# Neurospora crassa mig-2 – NADPH dehydrogenase

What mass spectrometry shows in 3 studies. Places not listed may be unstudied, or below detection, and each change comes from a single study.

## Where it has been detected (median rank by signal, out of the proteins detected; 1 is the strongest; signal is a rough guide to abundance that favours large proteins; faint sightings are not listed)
- cultured cells [rank 910 of 3200 (2 studies, 890 to 930)]
- conidia [rank 1200 of 3600 (1 study)]
- mycelium [rank 1800 of 3600 (1 study)]